# UPTG, Probable UDP-arabinopyranose mutase 1, Zea mays

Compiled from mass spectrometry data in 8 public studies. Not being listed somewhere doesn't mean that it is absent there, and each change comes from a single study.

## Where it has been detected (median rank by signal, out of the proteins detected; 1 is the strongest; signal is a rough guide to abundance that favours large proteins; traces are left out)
root (Zea mays with Herbaspirillum seropedicae) [rank 40 of 1000 (1 study)]
root [rank 140 of 1000 (5 studies, 45 to 460)]
callus [rank 210 of 1400 (1 study)]
leaf [rank 370 of 1400 (2 studies, 84 to 660)]
embryo [rank 590 of 1700 (1 study)]

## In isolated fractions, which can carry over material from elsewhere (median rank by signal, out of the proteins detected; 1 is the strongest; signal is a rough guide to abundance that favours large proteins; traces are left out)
leaf, depleted of abundant proteins [rank 130 of 2100 (1 study)]

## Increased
callus induced from immature embryo (one month) vs immature embryo [callus induced in culture from immature zygotic embryos of maize Tuxpeño VS-535 vs immature zygotic embryos of maize Tuxpeño VS-535]: 3-fold (n=3)